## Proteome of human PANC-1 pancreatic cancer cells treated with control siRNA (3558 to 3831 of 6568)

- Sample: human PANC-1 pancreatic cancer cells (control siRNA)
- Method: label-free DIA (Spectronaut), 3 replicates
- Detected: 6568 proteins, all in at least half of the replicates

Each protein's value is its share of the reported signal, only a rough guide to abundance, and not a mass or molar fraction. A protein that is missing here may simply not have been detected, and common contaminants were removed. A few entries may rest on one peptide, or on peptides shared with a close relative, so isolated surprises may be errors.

3558. MRPL55; 30 ppm
3559. WDR70; 30 ppm
3560. RBM6; 30 ppm
3561. SPC25; 30 ppm
3562. TPBG; 30 ppm
3563. CPNE2; 30 ppm
3564. HDGFL3; 30 ppm
3565. ARL5A; 30 ppm
3566. NUF2; 30 ppm
3567. GGNBP2; 30 ppm
3568. SLC11A2; 30 ppm
3569. COX15; 30 ppm
3570. PRPF38B; 30 ppm
3571. NSUN5; 30 ppm
3572. STRBP; 30 ppm
3573. KIFC1; 30 ppm
3574. VPS41; 30 ppm
3575. CWC22; 30 ppm
3576. UXT; 30 ppm
3577. TBC1D23; 30 ppm
3578. EOGT; 30 ppm
3579. ALG9; 30 ppm
3580. RRP7A; 29 ppm
3581. DLGAP5; 29 ppm
3582. MRPS16; 29 ppm
3583. FASTKD2; 29 ppm
3584. GLCCI1; 29 ppm
3585. ENG; 29 ppm
3586. GLG1; 29 ppm
3587. POLE3; 29 ppm
3588. PDE6D; 29 ppm
3589. KIF15; 29 ppm
3590. VPS16; 29 ppm
3591. SETD3; 29 ppm
3592. NOP16; 29 ppm
3593. SQLE; 29 ppm
3594. PLEKHA1; 29 ppm
3595. TCAF1; 29 ppm
3596. DOHH; 29 ppm
3597. RCL1; 29 ppm
3598. UBR5; 29 ppm
3599. ABRACL; 29 ppm
3600. TRAF2; 29 ppm
3601. PNPLA6; 29 ppm
3602. CDC27; 29 ppm
3603. NT5C; 29 ppm
3604. GTF2B; 29 ppm
3605. CDCA8; 29 ppm
3606. BCR; 29 ppm
3607. BCAR1; 29 ppm
3608. LHPP; 29 ppm
3609. ORC6; 29 ppm
3610. VAMP5; 29 ppm
3611. SLX9; 29 ppm
3612. ARHGAP26; 29 ppm
3613. ATG101; 29 ppm
3614. SLC30A7; 29 ppm
3615. CCZ1B/CCZ1; 29 ppm
3616. CTCF; 29 ppm
3617. ARMCX3; 29 ppm
3618. CERT1; 29 ppm
3619. VPS37B; 29 ppm
3620. NOP9; 29 ppm
3621. ADO; 29 ppm
3622. MRPL17; 29 ppm
3623. RFK; 29 ppm
3624. MTMR1; 29 ppm
3625. YTHDF1; 29 ppm
3626. MSRB3; 29 ppm
3627. UTP25; 29 ppm
3628. POLD3; 29 ppm
3629. DCAF1; 29 ppm
3630. CERS6; 29 ppm
3631. GAK; 29 ppm
3632. NEK7; 29 ppm
3633. CHMP1B; 29 ppm
3634. PIGT; 28 ppm
3635. PC; 28 ppm
3636. VPS26C; 28 ppm
3637. SNRNP27; 28 ppm
3638. FTO; 28 ppm
3639. VAC14; 28 ppm
3640. H1-10; 28 ppm
3641. GOLGA4; 28 ppm
3642. KIF3B; 28 ppm
3643. TTYH3; 28 ppm
3644. NELFE; 28 ppm
3645. TMEM167A; 28 ppm
3646. ALG8; 28 ppm
3647. ACAA1; 28 ppm
3648. GNPAT; 28 ppm
3649. GTF2H2/GTF2H2C; 28 ppm
3650. CREBBP; 28 ppm
3651. DSP; 28 ppm
3652. ISY1; 28 ppm
3653. EFHD1; 28 ppm
3654. CCNB2; 28 ppm
3655. GALNS; 28 ppm
3656. ETHE1; 28 ppm
3657. PEA15; 28 ppm
3658. QRICH1; 28 ppm
3659. RRAS; 28 ppm
3660. APOL2; 28 ppm
3661. CD81; 28 ppm
3662. RPRD1A; 28 ppm
3663. KDM3B; 28 ppm
3664. MRPS11; 28 ppm
3665. REXO4; 28 ppm
3666. C11orf54; 28 ppm
3667. NFS1; 28 ppm
3668. ORMDL3; 28 ppm
3669. NSRP1; 28 ppm
3670. MIDEAS; 28 ppm
3671. BLOC1S1; 28 ppm
3672. PTP4A1; 28 ppm
3673. ARIH1; 28 ppm
3674. VPS35L; 28 ppm
3675. ITPRIP; 28 ppm
3676. MRPS30; 28 ppm
3677. GTF3C3; 28 ppm
3678. TRUB1; 28 ppm
3679. RAB27A; 28 ppm
3680. XPC; 28 ppm
3681. VARS2; 28 ppm
3682. TMEM11; 28 ppm
3683. ANO6; 28 ppm
3684. SRFBP1; 28 ppm
3685. REEP3; 28 ppm
3686. KIRREL1; 28 ppm
3687. SDC1; 28 ppm
3688. TMEM30A; 28 ppm
3689. WIPF2; 28 ppm
3690. MORF4L1; 28 ppm
3691. MCAT; 28 ppm
3692. NELFB; 28 ppm
3693. PERP; 28 ppm
3694. SCPEP1; 28 ppm
3695. EHBP1L1; 28 ppm
3696. RANBP6; 28 ppm
3697. SRC; 28 ppm
3698. AP1S1; 28 ppm
3699. HACD2; 28 ppm
3700. DCTN5; 28 ppm
3701. PBXIP1; 28 ppm
3702. SLC16A1; 28 ppm
3703. PPP2R5A; 28 ppm
3704. MZT2B; 27 ppm
3705. STK38L; 27 ppm
3706. DUSP12; 27 ppm
3707. COG7; 27 ppm
3708. IFIT2; 27 ppm
3709. GSK3A; 27 ppm
3710. BLOC1S2; 27 ppm
3711. SPOUT1; 27 ppm
3712. MOCS2; 27 ppm
3713. SPATS2; 27 ppm
3714. DDX43; 27 ppm
3715. SEC14L2; 27 ppm
3716. OVCA2; 27 ppm
3717. METTL2B; 27 ppm
3718. ARIH2; 27 ppm
3719. KIF13A; 27 ppm
3720. HSDL1; 27 ppm
3721. AGPAT5; 27 ppm
3722. ORC3; 27 ppm
3723. H2AX; 27 ppm
3724. AGL; 27 ppm
3725. SYNJ2BP; 27 ppm
3726. MRPL35; 27 ppm
3727. FBXO22; 27 ppm
3728. ADAM17; 27 ppm
3729. PADI1; 27 ppm
3730. C5orf22; 27 ppm
3731. DHX38; 27 ppm
3732. SLC39A11; 27 ppm
3733. TRAFD1; 27 ppm
3734. CMAS; 27 ppm
3735. CCDC134; 27 ppm
3736. POLE4; 27 ppm
3737. ALDH16A1; 27 ppm
3738. TMEM165; 27 ppm
3739. LLGL2; 27 ppm
3740. ATPAF1; 27 ppm
3741. ELP2; 27 ppm
3742. CISD1; 27 ppm
3743. NPC2; 27 ppm
3744. WDR6; 27 ppm
3745. CC2D1B; 27 ppm
3746. SMAD4; 27 ppm
3747. ZFYVE1; 27 ppm
3748. USP34; 27 ppm
3749. DIPK1A; 27 ppm
3750. TOM1; 27 ppm
3751. GLB1; 27 ppm
3752. PPP6R1; 27 ppm
3753. RBM33; 27 ppm
3754. HIP1; 27 ppm
3755. ZC3H18; 27 ppm
3756. FKBP14; 27 ppm
3757. ITM2C; 27 ppm
3758. GSDMD; 27 ppm
3759. TIMMDC1; 27 ppm
3760. NDC1; 27 ppm
3761. CALD1; 27 ppm
3762. TXN2; 27 ppm
3763. AJUBA; 27 ppm
3764. MARCHF5; 27 ppm
3765. NOPCHAP1; 27 ppm
3766. ANAPC1; 27 ppm
3767. RPL39/RPL39P5; 27 ppm
3768. VMA22; 27 ppm
3769. SVIL; 27 ppm
3770. COX17; 27 ppm
3771. SYNJ2; 27 ppm
3772. MORC2; 27 ppm
3773. ISG20L2; 27 ppm
3774. TMLHE; 27 ppm
3775. TFCP2; 27 ppm
3776. ECD; 27 ppm
3777. SURF1; 26 ppm
3778. WASHC2A; 26 ppm
3779. GFER; 26 ppm
3780. COMMD1; 26 ppm
3781. PRIM2; 26 ppm
3782. RAB6D; 26 ppm
3783. PPP1R10; 26 ppm
3784. TNPO2; 26 ppm
3785. NHSL1; 26 ppm
3786. PRRC2B; 26 ppm
3787. DNAJC17; 26 ppm
3788. RAB4B; 26 ppm
3789. VPS33A; 26 ppm
3790. PCM1; 26 ppm
3791. AK4; 26 ppm
3792. LMO7; 26 ppm
3793. TAOK2; 26 ppm
3794. NDUFB7; 26 ppm
3795. COG4; 26 ppm
3796. RAB5A; 26 ppm
3797. EFL1; 26 ppm
3798. NR3C1; 26 ppm
3799. SP100; 26 ppm
3800. USE1; 26 ppm
3801. POLR3A; 26 ppm
3802. TVP23B; 26 ppm
3803. DPH5; 26 ppm
3804. PANK4; 26 ppm
3805. SEC14L1; 26 ppm
3806. CLDND1; 26 ppm
3807. THUMPD3; 26 ppm
3808. SNRPE; 26 ppm
3809. CDK6; 26 ppm
3810. NEU1; 26 ppm
3811. TMBIM6; 26 ppm
3812. ISCU; 26 ppm
3813. POLR3G; 26 ppm
3814. HK2; 26 ppm
3815. HSD17B7; 26 ppm
3816. STRN4; 26 ppm
3817. MECP2; 26 ppm
3818. TXLNG; 26 ppm
3819. BCAP29; 26 ppm
3820. ASAP2; 26 ppm
3821. FTL; 26 ppm
3822. TOE1; 26 ppm
3823. RBM27; 26 ppm
3824. KANK2; 26 ppm
3825. PCCB; 26 ppm
3826. COMMD9; 26 ppm
3827. F2RL1; 26 ppm
3828. TAOK3; 26 ppm
3829. POLD2; 26 ppm
3830. ASRGL1; 26 ppm
3831. ZC3HC1; 26 ppm